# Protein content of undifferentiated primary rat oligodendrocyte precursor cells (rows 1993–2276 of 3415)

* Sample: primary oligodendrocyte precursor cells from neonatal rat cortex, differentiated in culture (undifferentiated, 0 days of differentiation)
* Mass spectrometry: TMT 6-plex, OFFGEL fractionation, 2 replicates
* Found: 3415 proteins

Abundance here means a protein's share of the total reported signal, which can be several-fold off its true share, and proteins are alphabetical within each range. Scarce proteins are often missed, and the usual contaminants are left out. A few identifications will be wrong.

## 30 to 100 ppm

* Abca2
* Abcb8
* Abi1
* Abracl
* Acadsb
* Acap2
* Acbd5
* Acsl1
* Adprh
* Adss
* Afap1
* Afg3l2
* Agpat1
* Ahnak
* Aig1
* Akr1b8
* Akt2
* Ampd3
* Anapc5
* Ankrd13a
* Ankrd44
* Ap3d1
* Arhgef1
* Armc1
* Armc6
* Asap1
* Atat1
* Atp1b2
* Atp5mpl
* Atp8a1
* B3gat3
* Bcap29
* Brd2
* Brox
* Btf3l4
* Ca8
* Cc2d1b
* Ccdc93
* Ccz1b
* Cebpz
* Cers2
* Chid1
* Ckmt1
* Clpp
* Coasy
* Cops7a
* Coq8b
* Coq9
* Cox6b1
* Cpm
* Crym
* Csnk1d
* Cstb
* Ctc1
* Ctsa
* Ctsb
* Ctsl
* Cttnbp2
* Cuedc1
* Cul4b
* Dag1
* Dap3
* Dennd5a
* Dhrs1
* Dhx36
* Dnajc19
* Dock6
* Dynlrb1
* Ebp
* Eci1
* Edf1
* Eftud1
* Eif2b1
* Eif2b3
* Eif2b4
* Emc7
* Endod1
* Exoc5
* Exosc6
* Exosc7
* Exosc8
* Faf2
* Fam114a1
* Fam45a
* Fam91a1
* Fam98a
* Fam98b
* Fbll1
* Fbxo6
* Fntb
* Fundc2
* G3bp1
* Gar1
* Gldc
* Gmpr2
* Gnai1
* Gnai3
* Gnl3
* Gnpda1
* Gnpda2
* Golga4
* Golga7
* Gopc
* Gpx1
* Gsk3b
* Gtf2a2
* Gys1
* Herc4
* Hmox1
* Htra2
* Hyi
* Incenp
* Ints11
* Ints14
* Ints4
* Ireb2
* Irgq
* Iscu
* Jam3
* Kdsr
* Kif13b
* Kif1a
* Kif21a
* Klhl22
* Kpna5/Kpna1
* Lactb2
* Larp4
* Lcmt1
* Lig3
* Lmf2
* LOC100911537
* LOC100912928
* LOC687994
* Lsm2
* Magoh
* Man2c1
* Marcks
* Mau2
* Metap1
* Mob4
* Mon2
* Mpdz
* Mpzl1
* Mrfap1
* Mrps27
* Mrps31
* Mtpn
* Mut
* Mvk
* Myadm
* Myo1d
* Naa35
* Nagk
* Nat10
* Naxd
* Ndrg2
* Ndufb10
* Necap1
* Nefl
* Nenf
* Neu1
* Nfs1
* Nif3l1
* Nop58
* Nptn
* Nudt9
* Nup85
* Nxn
* Oplah
* Osbp
* Pacs1
* Palm
* Pank3
* Pbxip1
* Pdf
* Pef1
* Pelo
* Pex19
* Pfdn5
* Pip4k2a
* Pir
* Pitrm1
* Pld4
* Pnlip
* Polr2d
* Polr2e
* Ppa2
* Ppfia3
* Ppfibp1
* Ppil3
* Ppp1r12a
* Ppp1r16b
* Ppp2r5b
* Ppp2r5e
* Ppp6r1
* Prepl
* Prpf38b
* Prpf40a
* Ptbp2
* Ptdss1
* Ptk2
* Ptprj
* Q4G008 Uncharacterized protein KIAA0930 homolog
* Rab22a
* Rab34
* Rab5a
* Rab9a
* Rad21
* Rcn1
* Rfk
* RGD1307838
* RGD1309995
* RGD1311747
* RGD1565775
* Rmdn1
* Rnf2
* Rpl37
* Rpl38
* Rps6ka4
* Rrs1
* RT1.A1(f)
* Sbf1
* Scd2/Scd1
* Sdf2l1
* Serpinh1
* Sf3a1
* Sf3b4
* Sh3gl1
* Sh3gl3
* Sigmar1
* Sirt5
* Skiv2l2
* Slc1a2
* Slc1a3
* Slc35f6
* Sltm
* Snrnp40
* Soat1
* Sorbs1
* Spryd7
* Srgap1
* Srpr
* Ssr3
* Ssu72
* Stau1
* Stim1
* Stk39
* Stom
* Strip1
* Stx16
* Stx6
* Stxbp1
* Tdrkh
* Thnsl1
* Thtpa
* Thumpd1
* Tmem254
* Tmem30a
* Tnik
* Tomm22
* Tomm34
* Trappc2l
* Ttc37
* Twf2
* Txlna
* Uba3
* Uba5
* Ube2h
* Ube3a
* Ubl3
* Ubr1
* Uchl5
* Ufd1
* Urb2
* Usp15
* Ust
* Vkorc1l1
* Wdr11
* Wdr13
* Wdr47
* Xab2
* Ylpm1
* Yme1l1
* Zfpl1